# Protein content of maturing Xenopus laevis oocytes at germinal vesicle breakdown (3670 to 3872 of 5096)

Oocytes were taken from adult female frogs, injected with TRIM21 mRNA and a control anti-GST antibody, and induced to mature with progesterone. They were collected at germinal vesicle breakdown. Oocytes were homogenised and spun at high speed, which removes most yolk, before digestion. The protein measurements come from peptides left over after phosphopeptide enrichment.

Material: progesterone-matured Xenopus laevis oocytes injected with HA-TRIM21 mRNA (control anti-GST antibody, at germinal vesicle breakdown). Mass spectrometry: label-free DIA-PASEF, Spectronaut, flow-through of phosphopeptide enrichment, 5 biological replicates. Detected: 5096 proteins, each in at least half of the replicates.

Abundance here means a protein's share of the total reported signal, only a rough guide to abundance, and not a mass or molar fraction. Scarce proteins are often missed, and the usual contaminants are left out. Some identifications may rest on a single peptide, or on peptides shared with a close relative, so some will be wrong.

  M7GpppN-mRNA hydrolase isoform X1 (dcp2.S) [A0A1L8HR25]  16 ppm
  Lysosome-associated membrane glycoprotein 2 isoform X2 (lamp2.L) [A0A1L8F754]  16 ppm
  Protein phosphatase 1 regulatory subunit 14B (XELAEV_18022209mg) [A0A974D4K5]  16 ppm
  39S ribosomal protein L55, mitochondrial (mrpl55.L) [A0A1L8FV00]  16 ppm
  peptidylprolyl isomerase (ppwd1.L) [A0A1L8I2Z7]  16 ppm
  PCNA-interacting partner (carmil1.L) [A0A1L8FY78]  16 ppm
  E3 ubiquitin-protein ligase CHIP (stub1.S) [A0A1L8ER33]  16 ppm
  Nop domain-containing protein (XELAEV_18044939mg) [A0A974H3R1]  16 ppm
  Neurabin-1 isoform X2 (ppp1r9al.S) [A0A1L8EPA6]  16 ppm
  PDZ domain-containing protein (XELAEV_18010093mg) [A0A974I1K9]  16 ppm
  NEDD8-activating enzyme E1 catalytic subunit (uba3.L) [A0A1L8GQ11]  16 ppm
  Small ribosomal subunit protein mS29 (dap3.L) [A0A8J1LJV2]  16 ppm
  Telomerase protein component 1 (tep1.L) [A0A1L8HZP5]  16 ppm
  Transcription initiation factor TFIID subunit 9 (taf9b.S) [Q05AU0]  16 ppm
  non-specific serine/threonine protein kinase (prkaa1.L) [A0A974I600]  16 ppm
  SAP domain containing ribonucleoprotein S homeolog isoform X2 (sarnp.S) [A0A8J0U9G7]  16 ppm
  FAD synthase (flad1) [Q6ING7]  16 ppm
  Rho guanine nucleotide exchange factor 7 isoform X4 (arhgef7.L) [A0A1L8HH17]  16 ppm
  PX domain-containing protein (XELAEV_18024260mg) [A0A974HKR2]  16 ppm, found in 4 of 5
  Guanylate-binding protein 1-like (LOC108695921) [A0A8J1L7T4]  16 ppm
  Sulfhydryl oxidase (gfer.L) [A0A1L8EYL9]  16 ppm
  Late secretory pathway protein AVL9 homolog (avl9.L) [A0A1L8FWU4]  16 ppm
  HIRA-interacting protein 3 (hirip3.S) [A0A8J0U4X1]  16 ppm
  Uncharacterized protein C12orf45 homolog (nopchap1.L) [A0A1L8GY52]  16 ppm
  Ubiquinone biosynthesis monooxygenase COQ6, mitochondrial (coq6.S) [A0A1L8F0Q6]  16 ppm
  dolichyl-diphosphooligosaccharide--protein glycotransferase (stt3b.S) [A0A1L8FRH9]  16 ppm
  Activating signal cointegrator 1 complex subunit 1 (ascc1.L) [A0A1L8FJW1]  16 ppm, found in 4 of 5
  Heterogeneous nuclear ribonucleoprotein A2 homolog 2 (hnrnpa2b1.L) [P51990]  16 ppm
  Solute carrier family 12 member 9 (slc12a9) [Q0VGW6]  16 ppm
  HSac2 domain-containing protein (XELAEV_18029605mg) [A0A974CSD8]  16 ppm
  Gem-associated protein 8 (XELAEV_18015452mg) [A0A974DI17]  16 ppm
  LOC733157 protein (LOC733157) [Q5FWQ3]  16 ppm
  Signal recognition particle subunit SRP72 (srp72.S) [Q6GNA6]  16 ppm
  Chimaerin (chn1.S) [A0A1L8EPB2]  16 ppm
  E3 ubiquitin-protein ligase (rnf146.L) [A0A1L8G8F3]  16 ppm
  UTP14A, small subunit processome component L homeolog isoform X1 (utp14a.L) [A0A1L8F7P0]  16 ppm
  Coiled-coil domain-containing protein 22 (ccdc22.L) [A0A8J0U5F8]  16 ppm
  WD40 repeat-containing protein SMU1 (smu1) [Q6NRT3]  16 ppm
  MGC84691 protein isoform X1 (MGC84691) [A0A8J0TVC4]  16 ppm
  Acyl-coenzyme A oxidase (acox1.L) [A0A8J0TTP1]  16 ppm
  Cytoplasmic polyadenylation element-binding protein 1-B (cpeb1-b) [Q52KN7]  16 ppm
  Heparanase (hpse.L) [A0A8J0VJ35]  16 ppm
  Rab GTPase-binding effector protein 1 isoform X2 (rabep1.S) [A0A1L8H8K4]  16 ppm
  Armadillo repeat-containing protein 8 (armc8) [Q68FK4]  16 ppm
  Transcription factor IIIA (gtf3a) [P03001]  16 ppm
  Pumilio homolog 3 (pum3.L) [A0A1L8HY75]  16 ppm
  Flap endonuclease 1-B (fen1-b) [P70054]  16 ppm
  Coiled-coil domain-containing protein 25 (XELAEV_18028379mg) [A0A974HL17]  16 ppm
  U4/U6 small nuclear ribonucleoprotein Prp3 (prpf3.S) [A0A8J1LLJ6]  16 ppm
  Acid phosphatase 6, lysophosphatidic (XELAEV_18014380mg) [A0A974DFY8]  16 ppm
  Signal recognition particle subunit SRP68 (XELAEV_18044083mg) [A0A974H2Y2]  16 ppm, found in 4 of 5
  tryptophan--tRNA ligase (wars2.S) [A0A1L8H5N3]  16 ppm
  NCK interacting protein with SH3 domain L homeolog (nckipsd.L) [A0A1L8GPR2]  16 ppm
  Cdc23 domain-containing protein (XELAEV_18017342mg) [A0A974HSB6]  16 ppm
  PAX3- and PAX7-binding protein 1 (paxbp1.S) [A0A1L8H5B1]  16 ppm
  Calcium-transporting ATPase (atp2b1.S) [A0A1L8GUR1]  16 ppm, found in 3 of 5
  Large ribosomal subunit protein mL52 (mrpl52) [Q4V7Q1]  16 ppm
  Photolyase/cryptochrome alpha/beta domain-containing protein (XELAEV_18035355mg) [A0A974HCD6]  16 ppm
  Protein maelstrom homolog (mael.L) [A0A8J0UDC9]  16 ppm
  MHD domain-containing protein (XELAEV_18019022mg) [A0A974HU82]  16 ppm
  U1 small nuclear ribonucleoprotein A (snrpa) [P45429]  16 ppm
  Myogenesis-regulating glycosidase (myorg.S) [A0A310U562]  16 ppm
  Ferritin (XELAEV_18036116mg) [A0A974CHP0]  16 ppm
  Uncharacterized protein LOC108719565 isoform X2 (LOC108719565) [A0A8J1L023]  16 ppm
  Ubinuclein-2 isoform X1 (ubn2.S) [A0A1L8GGN9]  16 ppm
  GPN-loop GTPase 3 (gpn3) [Q4V7Z0]  16 ppm
  Mothers against decapentaplegic homolog (XELAEV_18040858mg) [A0A974CAI2]  16 ppm
  N-terminal amino-acid N(alpha)-acetyltransferase NatA (naa10.L) [A0A1L8F6T8]  16 ppm
  Exocyst complex component 3 isoform X2 (exoc3.L) [A0A1L8FX50]  16 ppm
  Tyrosine-protein phosphatase non-receptor type 9 (ptpn9l.S) [A0A974DSJ7]  16 ppm
  Kinetochore protein Spc24 (spc24) [Q6NRW3]  16 ppm
  RNA helicase (dhx16.S) [A0A1L8F3Q7]  16 ppm
  tRNA (guanine-N(7)-)-methyltransferase non-catalytic subunit wdr4 (wdr4) [Q7ZY78]  16 ppm, found in 4 of 5
  Short-chain dehydrogenase/reductase family 42E member 2 (sdr42e2.L) [A0A1L8EY49]  16 ppm
  Eukaryotic translation initiation factor 4E type 3-B (eif4e3-b) [Q6NU27]  16 ppm
  Replication protein A subunit (rpa1.S) [A0A8J1MD24]  15 ppm
  Mitogen-activated protein kinase-binding protein 1 (mapkbp1) [Q6DFF9]  15 ppm
  Ras-related protein ralB-A (ralb-a) [Q9YH09]  15 ppm
  RNA helicase (dhx35.S) [A0A1L8EMJ0]  15 ppm
  Nicotinate phosphoribosyltransferase (naprt.S) [A0A1L8FU36]  15 ppm
  WD repeat and coiled-coil-containing protein (wdcp) [Q6DDJ5]  15 ppm
  ATP-dependent RNA helicase DDX42 (ddx42) [Q7ZY47]  15 ppm
  Ethylmalonyl-CoA decarboxylase (echdc1) [Q5HZQ8]  15 ppm
  Trafficking protein particle complex subunit 2-like protein (trappc2l.L) [A0A8J0Q2N9]  15 ppm
  28S ribosomal protein S12, mitochondrial (mrps12.S) [A0A1L8F428]  15 ppm
  Uncharacterized protein LOC380582 isoform X1 (cyrib.L) [A0A8J0VMK1]  15 ppm
  Microsomal triglyceride transfer protein large subunit (mttp.S) [A0A1L8HM95]  15 ppm
  Mitochondrial-processing peptidase subunit beta (XELAEV_18020969mg) [A0A974HQY3]  15 ppm
  Receptor ligand binding region domain-containing protein (XELAEV_18004936mg) [A0A974DX50]  15 ppm
  Ras-related protein Rab-3 (rab3a.S) [A0A1L8HNH9]  15 ppm
  phospholipase A2 (proca1.L) [A0A8J0UBH0]  15 ppm
  PHD finger protein 10 (phf10) [Q63ZP1]  15 ppm
  Striatin isoform X2 (LOC108716119) [A0A8J1KMX5]  15 ppm
  Phytanoyl-CoA dioxygenase domain-containing protein 1 (phyhd1.S) [A0A1L8F1I1]  15 ppm
  PDZ and LIM domain 1 L homeolog isoform X3 (pdlim1.L) [A0A8J1L5Z4]  15 ppm
  Fumarylacetoacetate hydrolase domain-containing protein 2 isoform X1 (fahd2a.L) [A0A1L8H1M1]  15 ppm, found in 4 of 5
  Mitochondrial import receptor subunit TOM70 (XELAEV_18014219mg) [A0A974DFW3]  15 ppm
  Exopolyphosphatase PRUNE1 (prune1.L) [A0A8J1LJ41]  15 ppm
  Zinc finger protein ubi-d4 B isoform X3 (dpf2.S) [A0A1L8GDH5]  15 ppm
  Rho-related GTP-binding protein RhoG (rhog2.L) [A0A1L8F700]  15 ppm
  Zinc finger RNA-binding protein (zfr) [Q6GPM1]  15 ppm
  Sal-like protein 4 isoform X1 (sall4.L) [A0A1L8ESQ6]  15 ppm
  55 kDa erythrocyte membrane protein (mpp1.L) [Q801S6]  15 ppm
  MHD domain-containing protein (XELAEV_18020168mg) [A0A974D6G7]  15 ppm
  Tubulin-specific chaperone E (tbce) [Q5U508]  15 ppm
  Proline-, glutamic acid- and leucine-rich protein 1 (pelp1) [Q58HI1]  15 ppm
  Serine/threonine-protein phosphatase 4 regulatory subunit 2-A (ppp4r2-a) [Q5M7D6]  15 ppm
  Probable cytosolic iron-sulfur protein assembly protein CIAO1 (ciao1.S) [A0A1L8GS13]  15 ppm
  2-aminoethanethiol dioxygenase (XELAEV_18034482mg) [A0A974HBK9]  15 ppm
  F-box only protein 42 isoform X1 (fbxo42.L) [A0A1L8FP47]  15 ppm
  ATP-dependent DNA helicase (XELAEV_18016603mg) [A0A974DBP7]  15 ppm
  CCR4-NOT transcription complex subunit 3 isoform X1 (cnot3.L) [A0A1L8FMY0]  15 ppm
  TP53RK binding protein L homeolog isoform X1 (tprkb.L) [A0A8J1MH63]  15 ppm
  Lipase (lipa.L) [A0A974HBG3]  15 ppm, found in 4 of 5
  Vacuolar protein sorting-associated protein 26A-B (vps26a-b) [Q6DFU4]  15 ppm
  protein kinase C (pkn3.L) [A0A8J0TWX6]  15 ppm
  GTPase-activating protein and VPS9 domain-containing protein 1-like isoform X11 (gapvd1.L) [A0A1L8F6E5]  15 ppm
  Tyrosine-protein phosphatase non-receptor type (XELAEV_18035567mg) [A0A974HCK9]  15 ppm
  Ribonucleoside-diphosphate reductase (rrm1.L) [Q6GM88]  15 ppm, found in 4 of 5
  Rho GDP-dissociation inhibitor 1 (arhgdia.L) [A0A8J1LR20]  15 ppm
  RNA-binding protein fxr1-A (fxr1-a) [P51115]  15 ppm
  Serine/threonine-protein kinase TAO3 (taok3) [Q6DD27]  15 ppm
  Cleavage stimulation factor, 3' pre-RNA, subunit 3, 77kDa (XB5939409.L) [Q4A1D1]  15 ppm
  Uncharacterized protein LOC108698101 (LOC108698101) [A0A8J0THE9]  15 ppm
  Integrator complex subunit 3 isoform X1 (ints3.S) [A0A8J1LLS4]  15 ppm
  Serpin peptidase inhibitor, clade A (Alpha-1 antiproteinase, antitrypsin), member 3 L homeolog isoform X1 (serpina3.L) [A0A1L8F9L8]  15 ppm, found in 3 of 5
  Protein MEMO1 (memo1.S) [A0A1L8G2B6]  15 ppm
  WW domain-binding protein 4 (XELAEV_18015753mg) [A0A974DKY4]  15 ppm
  Aldehyde dehydrogenase (aldh3b1.L) [A0A1L8I0K0]  15 ppm
  Centrosomal protein 85kDa S homeolog isoform X1 (cep85.S) [A0A1L8H7B4]  15 ppm
  Hippocalcin-like protein 1 (hpcal1) [Q6DCM9]  15 ppm
  HAUS augmin-like complex subunit 8 (haus8) [Q0IHJ3]  15 ppm
  DnaJ homolog subfamily C member 3 (XELAEV_18013139mg) [A0A974DNX6]  15 ppm
  Flavoprotein domain-containing protein (XELAEV_18020730mg) [A0A974D7I8]  15 ppm, found in 4 of 5
  Protein C10 (c7h12orf57.L) [Q6AX50]  15 ppm
  Protein phosphatase methylesterase 1 (ppme1.S) [A0A1L8HBA7]  15 ppm
  Calnexin (canx.L) [A0A8J0ULK3]  15 ppm
  DNA helicase MCM9 (mcm9) [Q6NRM6]  15 ppm
  DAZ-associated protein 1 (dazap1) [Q98SJ2]  15 ppm
  ATPase family AAA domain-containing protein 2 isoform X1 (atad2.L) [A0A8J1KZ22]  15 ppm
  Protein unc-119 homolog A (unc119.L) [A0A1L8HD82]  15 ppm
  Uncharacterized protein LOC121394985 (LOC121394985) [A0A8J1L0X8]  15 ppm, found in 4 of 5
  Protein FAN isoform X1 (nsmaf.L) [A0A1L8FZ18]  15 ppm
  Putative WW-binding domain-containing protein (XELAEV_18033591mg) [A0A974CKM5]  15 ppm
  Uridine-cytidine kinase (uck2.S) [A0A1L8GGW9]  15 ppm
  Calcium-binding and coiled-coil domain-containing protein 1-B (calcoco1-b) [Q6DD09]  15 ppm
  Vacuolar protein sorting-associated protein 41 homolog (vps41.S) [A0A8J0UYH3]  15 ppm
  Coiled-coil domain containing 9 L homeolog isoform X1 (ccdc9.L) [A0A1L8F8S2]  15 ppm
  RNA polymerase II-associated protein 1 isoform X1 (rpap1.L) [A0A1L8FAF3]  15 ppm
  ubiquitinyl hydrolase 1 (usp39.L) [A0A1L8H1M4]  15 ppm
  DCN1-like protein (dcun1d1.L) [A0A8J0V4X9]  15 ppm
  Parvin beta S homeolog isoform X1 (parvb.S) [A0A8J0UN12]  15 ppm
  Small ribosomal subunit protein mS31 (mrps31.L) [A0A1L8HIQ9]  15 ppm
  Dynein assembly factor 5, axonemal-like (dnaaf5.S) [A0A1L8EQB6]  15 ppm
  Abl-interactor 2 S homeolog isoform X3 (abi2.S) [A0A8J0TQ63]  15 ppm
  Pre-rRNA-processing protein TSR2 homolog (tsr2) [Q3KPN2]  15 ppm
  Cystathionine gamma-lyase (cth.L) [A0A974D3G2]  15 ppm
  26S proteasome regulatory subunit 8 (psmc5.S) [Q6AZU7]  15 ppm
  Small kinetochore-associated protein isoform X1 (knstrn.L) [A0A1L8FB00]  15 ppm
  Long-chain-fatty-acid--CoA ligase ACSBG2 (acsbg2) [Q7ZYC4]  15 ppm
  Zw10 kinetochore protein (XELAEV_18037448mg) [A0A974CCK4]  15 ppm
  Selenoprotein F (selenof.S) [A0A8J0QH08]  14 ppm
  Calcium-binding and coiled-coil domain-containing protein 2 (calcoco2.S) [A0A1L8EKW4]  14 ppm
  Cytochrome c, testis-specific (cycs.L) [A0A1L8FW52]  14 ppm
  Cytochrome c oxidase subunit 4 (cox4i2.S) [A0A1L8ELW9]  14 ppm
  GTP-binding protein 8 (gtpbp8.L) [A0A1L8HCA1]  14 ppm
  Coiled-coil domain-containing protein 124-A (ccdc124-a) [Q68EY7]  14 ppm
  ubiquitinyl hydrolase 1 (cyld.L) [A0A1L8GKP3]  14 ppm, found in 4 of 5
  Histone H2B 1.2 (LOC108716548) [P06900]  14 ppm, found in 3 of 5
  Uncharacterized protein LOC108695548 (LOC108695548) [A0A8J1L6A5]  14 ppm
  ubiquitinyl hydrolase 1 (vcpip1.S) [A0A1L8FT85]  14 ppm
  Rab proteins geranylgeranyltransferase component A (chm.S) [A0A1L8F350]  14 ppm
  General transcription factor IIF subunit 1 (gtf2f1) [Q04870]  14 ppm
  Calpastatin (cast.L) [Q9I9C1]  14 ppm, found in 3 of 5
  Carboxypeptidase Q (cpq) [Q6GQ29]  14 ppm
  Bis(5'-nucleosyl)-tetraphosphatase [asymmetrical] (nudt2.L) [A5D8R0]  14 ppm
  RAB11-binding protein RELCH homolog isoform X4 (relch.S) [A0A1L8FSA7]  14 ppm
  Regulatory-associated protein of mTOR isoform X4 (rptor.L) [A0A1L8ETG8]  14 ppm
  Basic leucine zipper and W2 domain-containing protein 1 (bzw1.S) [A0A1L8EPX6]  14 ppm
  Tax1-binding protein 3 (tax1bp3.L) [A0A8J1M7A2]  14 ppm
  Melanocyte protein PMEL isoform X1 (pmel.L) [A0A8J0UGM7]  14 ppm
  Nucleolar RNA helicase 2-B (ddx21-b) [Q9DF36]  14 ppm, found in 4 of 5
  Ras-related protein Rab-13 (rab13.L) [A0A974CB91]  14 ppm
  RNA polymerase Rpb4/RPC9 core domain-containing protein (polr2d.L) [A0A974HKK7]  14 ppm, found in 4 of 5
  Cullin-4B isoform X1 (cul4b.L) [A0A8J1LHU9]  14 ppm
  LOC496236 protein (nsdhl.L) [Q5M7D2]  14 ppm
  N-acetylated-alpha-linked acidic dipeptidase isoform X2 (LOC108707586) [A0A8J1MBD0]  14 ppm, found in 4 of 5
  Tuftelin-interacting protein 11 (tfip11) [Q66J74]  14 ppm
  Adapter molecule crk (crk.S) [A0A1L8H629]  14 ppm
  5'-3' exoribonuclease (xrn2.L) [A0A1L8G7M9]  14 ppm
  Polypyrimidine tract-binding protein 1 (ptbp1.S) [A0A8J0TRM9]  14 ppm
  AP2-associated protein kinase 1 isoform X2 (aak1.L) [A0A1L8H1F9]  14 ppm
  Na(+)/H(+) exchange regulatory cofactor NHE-RF (XELAEV_18046673mg) [A0A974BTT3]  14 ppm
  Sodium/potassium-transporting ATPase subunit alpha-1 (XELAEV_18014489mg) [A0A974DHB0]  14 ppm
  Bifunctional lysine-specific demethylase and histidyl-hydroxylase (riox1.L) [A0A1L8G801]  14 ppm
  Trafficking protein particle complex subunit 13 (trappc13.S) [A0A1L8HRK4]  14 ppm
  Cold shock domain-containing protein E1 isoform X5 (csde1.S) [A0A8J0UJY9]  14 ppm
  E3 ubiquitin-protein ligase listerin (ltn1.L) [A0A1L8HCQ9]  14 ppm
  Protein DOP1B (dop1b) [Q642P2]  14 ppm
  Septin (septin6.L) [A0A1L8F7P1]  14 ppm
  phosphatidylinositol-3-phosphatase (mtmr8.L) [A0A1L8F773]  14 ppm
  START domain-containing protein 10 (stard10.S) [A0A1L8HBI0]  14 ppm
  Nucleoporin NUP42 (rchy1l.L) [A0A1L8GZT0]  14 ppm, found in 4 of 5